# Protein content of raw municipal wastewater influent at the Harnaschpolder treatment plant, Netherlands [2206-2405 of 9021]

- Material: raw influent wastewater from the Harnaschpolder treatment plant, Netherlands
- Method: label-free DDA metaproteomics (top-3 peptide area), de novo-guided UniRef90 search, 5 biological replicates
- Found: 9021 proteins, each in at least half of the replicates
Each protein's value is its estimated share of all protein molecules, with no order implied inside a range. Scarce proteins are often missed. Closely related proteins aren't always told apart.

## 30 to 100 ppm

| gene or accession | protein name | matched species |
| --- | --- | --- |
| A0A0E0L4A9 | Protein kinase domain-containing protein | Oryza punctata |
| A0A0E2GJ17 | ribonucleoside-diphosphate reductase |  |
| A0A0J1IX15 | Small ribosomal subunit protein uS3 |  |
| A0A0M5JW03 | Large ribosomal subunit protein uL5 |  |
| A0A143G5W2 | ribonucleoside-diphosphate reductase |  |
| A0A1B8W0X0 | Flagellin |  |
| A0A1C5KYF9 | IMP cyclohydrolase |  |
| A0A1C5P0A8 | Flagellin |  |
| A0A1Y0NEN1 | Putative 3-hydroxyacyl-CoA dehydrogenase |  |
| A0A1Y4I0X5 | Peptidyl-prolyl cis-trans isomerase |  |
| A0A255RID7 | Malate dehydrogenase |  |
| A0A258NDM0 | Porin |  |
| A0A2G2G5N1 | Small ribosomal subunit protein uS2 |  |
| A0A366MKT6 | Small ribosomal subunit protein uS12 |  |
| A0A3D1H026 | SusE outer membrane protein domain-containing protein |  |
| A0A410PNR3 | Flagellin |  |
| A0A416YUE6 | Cell wall-binding protein |  |
| A0A453J338 | Bifunctional inhibitor/plant lipid transfer protein/seed storage helical domain-containing protein | Aegilops tauschii |
| A0A494T3T9 | DUF945 domain-containing protein |  |
| A0A5Q3H635 | Prepilin-type N-terminal cleavage/methylation domain-containing protein |  |
| A0A6G8ADE4 | Porin |  |
| A0A6L6XZU9 | Porin OmpF |  |
| A0A7Y0YJB5 | RagB/SusD family nutrient uptake outer membrane protein |  |
| A0A8D0I2X7 | Superoxide dismutase |  |
| A0A924UZL9 | Ribonucleoside-diphosphate reductase subunit beta |  |
| A0A929ZVE1 | SusC/RagA family TonB-linked outer membrane protein |  |
| A0A939WVD5 | TonB-dependent receptor |  |
| A0A940Q0B4 | Branched-chain-amino-acid aminotransferase |  |
| A0A956SJ99 | Enolase |  |
| A0A963JWK6 | Glutamate dehydrogenase |  |
| A0A969B1N9 | SusC/RagA family TonB-linked outer membrane protein |  |
| A0A975E779 | Pilin |  |
| A0A9D9RRQ1 | Cold shock domain-containing protein |  |
| A0A9E0DVU2 | S-layer homology domain-containing protein |  |
| A0AA46KF20 | OmpA family protein |  |
| A0AA90ZZC1 | DUF5115 domain-containing protein |  |
| ABHD14A-ACY1 | N-acyl-aliphatic-L-amino acid amidohydrolase | Homo sapiens |
| ackA | Acetate kinase | Phocaeicola vulgatus |
| actP | Cation acetate symporter | Arcobacter ellisii |
| actP | Cation acetate symporter | Halarcobacter anaerophilus |
| actP2 | Acetate permease | Arcobacter acticola |
| ACY1 | Aminoacylase-1 | Homo sapiens |
| atpD_2 | ATP synthase subunit beta | Faecalibacterium prausnitzii |
| atpG | ATP synthase gamma chain | Aliarcobacter cryaerophilus |
| B4DPC3 | N-acyl-aliphatic-L-amino acid amidohydrolase | Homo sapiens |
| BDD18_0283 | OOP family OmpA-OmpF porin | Acidovorax temperans |
| BHF72_2312 | Por secretion system C-terminal sorting domain protein | Cloacibacterium normanense |
| BKE30_09955 | Ribonucleoside-diphosphate reductase subunit beta | Alkanindiges hydrocarboniclasticus |
| C3729_09610 | OmpA-like domain-containing protein | Cloacibacterium normanense |
| C800_02205 | RagB/SusD domain-containing protein | Phocaeicola vulgatus |
| CCDG5_0261 | GGGtGRT protein | [Clostridium] cellulosi |
| CG-3 | Beta-conglycinin alpha subunit 1 | Glycine max |
| CJ669_01835 | Superoxide dismutase | Aliarcobacter cryaerophilus |
| CJ671_04925 | DEAD/DEAH box helicase | Aliarcobacter cryaerophilus |
| CRU90_01735 | Aspartate aminotransferase | Arcobacter cloacae |
| D7V32_13445 | ribonucleoside-diphosphate reductase | Acinetobacter tianfuensis |
| dfx | Desulfoferrodoxin | Clostridium cochlearium |
| DPEP1 | Dipeptidase 1 | Homo sapiens |
| DW105_09575 | RagB/SusD domain-containing protein | Phocaeicola vulgatus |
| DWX04_01230 | RagB/SusD family nutrient uptake outer membrane protein | Phocaeicola vulgatus |
| F7D25_01385 | TonB-dependent receptor | Segatella copri |
| F7V4S8 | Large ribosomal subunit protein uL23 |  |
| F994_00030 | Acyl-CoA dehydrogenase | Acinetobacter bohemicus |
| fabG | 3-oxoacyl-[acyl-carrier-protein] reductase | Segatella copri |
| fhs | Formate--tetrahydrofolate ligase | Marvinbryantia formatexigens |
| FP2_14630 | Probable zinc-binding domain-containing protein | Faecalibacterium prausnitzii |
| G2HTR1 | Acetate permease |  |
| G2HUR3 | Small ribosomal subunit protein uS5 |  |
| gap | Glyceraldehyde-3-phosphate dehydrogenase | Flavobacterium sediminis |
| GAY79_06415 | RagB/SusD family nutrient uptake outer membrane protein | Phocaeicola vulgatus |
| gdhA | Glutamate dehydrogenase | Ruminococcus bromii |
| glyQS | Glycine--tRNA ligase | Segatella copri |
| glyS | Glycine--tRNA ligase beta subunit | Aliarcobacter cryaerophilus |
| GOM49_14290 | Desulfoferrodoxin | Clostridium bovifaecis |
| groES | Co-chaperonin GroES | Psychrobacter arcticus |
| H9890_10500 | Enoyl-CoA hydratase/isomerase family protein | Candidatus Faecalibacterium intestinigallinarum |
| H9Q79_00955 | Pyruvate phosphate dikinase | Wansuia hejianensis |
| HAG3 | 11S globulin seed storage protein G3 | Helianthus annuus |
| HBB | Hemoglobin subunit beta | Gallus gallus |
| hmp | nitric oxide dioxygenase | Acinetobacter johnsonii |
| HMPREF9151_01072 | Glutamate dehydrogenase | Hoylesella saccharolytica |
| JCM15093_1129 | Peptidyl-prolyl cis-trans isomerase | Bacteroides graminisolvens |
| JEQ12_007564 | THAP-type domain-containing protein | Ovis aries |
| KRT17 | Keratin, type I cytoskeletal 17 | Homo sapiens |
| KTI-C | KTI-C protein | Solanum tuberosum |
| LEG | Legumin-like | Cicer arietinum |
| LHGZ1_1142 | Porin | Laribacter hongkongensis |
| LOC104984835 | Tubulin alpha chain | Bison bison |
| LOC105171779 | 11S globulin | Sesamum indicum |
| LOC543294 | Bifunctional inhibitor/plant lipid transfer protein/seed storage helical domain-containing protein | Triticum aestivum |
| mdh | Malate dehydrogenase | Cloacibacterium normanense |
| MYL11 | Myosin regulatory light chain 11 | Gallus gallus |
| nrdA | Ribonucleoside-diphosphate reductase | Malaciobacter marinus |
| Os05g0499100 | 19 kDa globulin | Oryza sativa |
| pckA | Phosphoenolpyruvate carboxykinase (ATP) | Agathobacter rectalis |
| pckA | Phosphoenolpyruvate carboxykinase (ATP) | Paraprevotella xylaniphila |
| petB | Ubiquinol cytochrome c oxidoreductase PetABC cytochrome b subunit | Aliarcobacter cryaerophilus |
| pfkA | ATP-dependent 6-phosphofructokinase | Cloacibacterium normanense |
| PHAVU_007G275800g | Albumin-2 | Phaseolus vulgaris |
| Pnuc_0924 | 3-oxoacyl-[acyl-carrier-protein] reductase | Polynucleobacter asymbioticus |
| R5DNM8 | LPXTG-motif cell wall anchor domain protein |  |
| R5IXB6 | Pyruvate:ferredoxin oxidoreductase |  |
| R6PUF3 | Large ribosomal subunit protein uL23 |  |
| RJG51_08320 | Cytochrome bc complex cytochrome b subunit | Arcobacter sp. AZ-2023 |
| RJG54_09140 | Superoxide dismutase | Arcobacter sp. AZ-2023 |
| RMQ66_07995 | Major outer membrane protein | Arcobacter sp. AZ-2023 |
| rpiB | Ribose 5-phosphate isomerase B | Segatella copri |
| rplC | Large ribosomal subunit protein uL3 | Aeromonas schubertii |
| rplC | Large ribosomal subunit protein uL3 | Hallella multisaccharivorax |
| rplI | Large ribosomal subunit protein bL9 | Raoultella terrigena |
| rplI | Large ribosomal subunit protein bL9 | Escherichia coli |
| rplI | Large ribosomal subunit protein bL9 | Klebsiella pneumoniae |
| rplI | Large ribosomal subunit protein bL9 | Shigella dysenteriae |
| rplI | Large ribosomal subunit protein bL9 | Salmonella typhimurium |
| rplM | Large ribosomal subunit protein uL13 | Flavobacterium psychrophilum |
| rplS | Large ribosomal subunit protein bL19 | Flavobacterium psychrophilum |
| rplX | Large ribosomal subunit protein uL24 | Halarcobacter anaerophilus |
| rpoD | RNA polymerase sigma factor SigA | Trichococcus flocculiformis |
| rpsB | Small ribosomal subunit protein uS2 | Aeromonas cavernicola |
| rpsC | Small ribosomal subunit protein uS3 | Agathobacter rectalis |
| rpsC | Small ribosomal subunit protein uS3 | Segatella copri |
| rpsH | Small ribosomal subunit protein uS8 | Brachymonas denitrificans |
| rpsH | Small ribosomal subunit protein uS8 | Flavobacterium psychrophilum |
| rpsI | Small ribosomal subunit protein uS9 | Flavobacterium psychrophilum |
| rpsL | Small ribosomal subunit protein uS12 | Aliarcobacter vitoriensis |
| RUMCAL_03221 | Glycosyl hydrolase family 48 | Ruminococcus callidus |
| SAMN02746066_02259 | Carbohydrate ABC transporter substrate-binding protein CUT1 family | Anaerosporobacter mobilis |
| SAMN05444411_105115 | Fructose-bisphosphate aldolase | Lutibacter oricola |
| SAMN05660349_01635 | Superoxide dismutase | Parabacteroides chartae |
| sspA | Stringent starvation protein A | Aeromonas veronii |
| STRIC_0021 | KR domain protein | Streptococcus ictaluri |
| tig | Trigger factor | Brachymonas denitrificans |
| TPAS_214 | PTS system mannose-specific EIIAB component | Trichococcus pasteurii |
| tpx | Thiol peroxidase | Arcobacter acticola |
| TUBA3C | Tubulin alpha-3C chain | Homo sapiens |
| TUBA3D | Tubulin alpha-3D chain | Homo sapiens |
| TUBA3E | Tubulin alpha-3E chain | Homo sapiens |
| typA | GTP-binding protein TypA | Aliarcobacter cryaerophilus |
| UC35_09785 | Pilin | Ramlibacter tataouinensis |
| UniRef100_UPI00051B9DD2 | 30S ribosomal protein S2 |  |
| UniRef100_UPI0005A61642 | 30S ribosomal protein S2 |  |
| UniRef100_UPI0005B1FDF6 | 30S ribosomal protein S2 |  |
| UniRef100_UPI0008259072 | superoxide dismutase |  |
| UniRef100_UPI00082650E3 | superoxide dismutase |  |
| UniRef100_UPI00082DBC12 | superoxide dismutase |  |
| UniRef100_UPI00082E549F | superoxide dismutase |  |
| UniRef100_UPI000D01F453 | major outer membrane protein |  |
| UniRef100_UPI000D01F820 | ATP synthase F1 subunit gamma |  |
| UniRef100_UPI000D021860 | chaperonin GroEL |  |
| UniRef100_UPI000E0C2009 | cation acetate symporter |  |
| UniRef100_UPI000E4A075B | RagB/SusD family nutrient uptake outer membrane protein |  |
| UniRef100_UPI00100B96F2 | cation acetate symporter |  |
| UniRef100_UPI001898F523 | RagB/SusD family nutrient uptake outer membrane protein |  |
| UniRef100_UPI0018A5C44A | 30S ribosomal protein S2 |  |
| UniRef100_UPI001BD14FC5 | 30S ribosomal protein S2 |  |
| UniRef100_UPI0020C656A1 | cation acetate symporter |  |
| UniRef100_UPI00214E728D | hypothetical protein |  |
| UniRef100_UPI0021B1AD86 | superoxide dismutase |  |
| UniRef100_UPI0021B45531 | superoxide dismutase |  |
| UniRef100_UPI0021B4BAB0 | superoxide dismutase |  |
| UniRef100_UPI0021B5D82B | superoxide dismutase |  |
| UniRef100_UPI0021B5DC11 | superoxide dismutase |  |
| UniRef100_UPI0021B66EFC | superoxide dismutase |  |
| UniRef100_UPI00227C51BA | 30S ribosomal protein S2 |  |
| UniRef100_UPI00244342A9 | 30S ribosomal protein S2 |  |
| UniRef100_UPI002670A1D8 | RagB/SusD family nutrient uptake outer membrane protein |  |
| UniRef90_UPI0002CC4FD2 | type I glutamate--ammonia ligase |  |
| UniRef90_UPI000464167B | porin |  |
| UniRef90_UPI0008462C65 | tubulin alpha-3 chain isoform X2 |  |
| UniRef90_UPI000D01F453 | major outer membrane protein |  |
| UniRef90_UPI000E0C2009 | cation acetate symporter |  |
| UniRef90_UPI000EFAFBBB | 50S ribosomal protein L9 |  |
| UniRef90_UPI0014443729 | putative porin |  |
| UniRef90_UPI00189E0B4B | flagellin |  |
| UniRef90_UPI0019158093 | S1 RNA-binding domain-containing protein |  |
| UniRef90_UPI0019194BA4 | PRC and DUF2382 domain-containing protein |  |
| UniRef90_UPI0019195679 | porin |  |
| UniRef90_UPI00191A4C41 | YadA-like family protein |  |
| UniRef90_UPI001A9AE20A | flagellin |  |
| UniRef90_UPI001AE49D45 | desulfoferrodoxin |  |
| UniRef90_UPI001B8B8E05 | flagellin |  |
| UniRef90_UPI001C0E2B97 | desulfoferrodoxin |  |
| UniRef90_UPI001D0284D9 | F0F1 ATP synthase subunit alpha |  |
| UniRef90_UPI001D0E02F7 | hypothetical protein |  |
| UniRef90_UPI001EF80DC2 | SEC10/PgrA surface exclusion domain-containing protein |  |
| UniRef90_UPI001F3DBCED | desulfoferrodoxin |  |
| UniRef90_UPI001FF3A0B3 | TonB-dependent receptor |  |
| UniRef90_UPI00214E728D | hypothetical protein |  |
| UniRef90_UPI0022C4606B | OmpA family protein |  |
| UniRef90_UPI00233006C2 | 50S ribosomal protein L10 |  |
| UniRef90_UPI00234F376E | polyribonucleotide nucleotidyltransferase |  |
| UniRef90_UPI0026DB26BC | bifunctional UDP-sugar hydrolase/5'-nucleotidase |  |
| UniRef90_UPI0026E93155 | protein translocase subunit SecDF |  |
| UniRef90_UPI0026F14AA0 | hypothetical protein |  |
| UniRef90_UPI00289FE38F | S1 RNA-binding domain-containing protein |  |
| UniRef90_UPI00294105FA | cupin domain-containing protein |  |
| UniRef90_UPI002A74A467 | aldolase catalytic domain-containing protein |  |
| UniRef90_UPI002C559F72 | chaperonin GroEL |  |
| Veis_2554 | Phasin family protein | Verminephrobacter eiseniae |
| X2HBX6 | Dihydrolipoyl dehydrogenase |  |